== Ncapg2 (Non-SMC condensin II complex, subunit G2) in Rattus norvegicus [D4AAL2] ==

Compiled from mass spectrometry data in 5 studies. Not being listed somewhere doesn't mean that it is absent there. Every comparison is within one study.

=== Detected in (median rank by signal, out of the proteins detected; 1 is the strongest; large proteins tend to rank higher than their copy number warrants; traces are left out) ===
  R28 cells; #1500 of 4200 (1 study)
  primitive heart tube; #2200 of 7100 (1 study)
  astrocytes; #2000 of 3700 (1 study)
  heart primordium; #3100 of 7200 (1 study)
  INS-1E cells; #4500 of 10000 (1 study)

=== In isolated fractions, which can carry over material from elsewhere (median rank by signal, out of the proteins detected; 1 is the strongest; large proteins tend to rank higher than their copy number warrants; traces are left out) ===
  INS-1E cells, membranes; #2400 of 9300 (1 study)

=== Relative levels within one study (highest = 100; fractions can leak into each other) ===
  fractions of INS-1E cells: membranes 100, whole 38, nucleus 38, cytoplasm 8

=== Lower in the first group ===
  3 days of differentiation vs undifferentiated myoblasts, in membrane-enriched fraction of rat L6 myoblast cell line differentiated into myotubes: 1.3x (n=3)
  7-day myotubes vs undifferentiated myoblasts, in membrane-enriched fraction of rat L6 myoblast cell line differentiated into myotubes: 1.3x (n=3)

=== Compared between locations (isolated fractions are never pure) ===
  cytoplasm vs total lysate, in Rattus norvegicus INS-1E cells: 5.7x lower (n=3)
  membrane fraction vs total lysate, in Rattus norvegicus INS-1E cells: 2.1x higher (n=3)